== Vibrio cholerae VC_0485, Pyruvate kinase ==

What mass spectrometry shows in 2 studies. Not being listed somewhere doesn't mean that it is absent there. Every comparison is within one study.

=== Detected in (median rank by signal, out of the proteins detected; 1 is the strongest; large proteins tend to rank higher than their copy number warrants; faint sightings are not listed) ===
cultured cells [rank 59 of 2200 (1 study)]

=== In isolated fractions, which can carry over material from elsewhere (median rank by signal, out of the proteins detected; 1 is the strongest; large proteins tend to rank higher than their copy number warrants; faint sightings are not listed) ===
cultured cells, membranes [rank 250 of 1700 (1 study)]

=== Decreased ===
rpoN knockout vs wild type, in Vibrio cholerae cells: 1.3x (n=4)
luxO knockout vs wild type, in Vibrio cholerae cells: 1.4x (n=4)